## Dmel\CG4610 (Protein MTO1 homolog, mitochondrial), Drosophila melanogaster

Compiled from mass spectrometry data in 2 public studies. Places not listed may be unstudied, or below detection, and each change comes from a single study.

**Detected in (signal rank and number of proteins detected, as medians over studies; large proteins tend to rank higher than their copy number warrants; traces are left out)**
larva  #3000 of 5000 (1 study)
prepupa  #4200 of 6900 (1 study)

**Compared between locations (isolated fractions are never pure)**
Drosophila melanogaster | jump muscle vs flight muscle | 3× higher (n=2)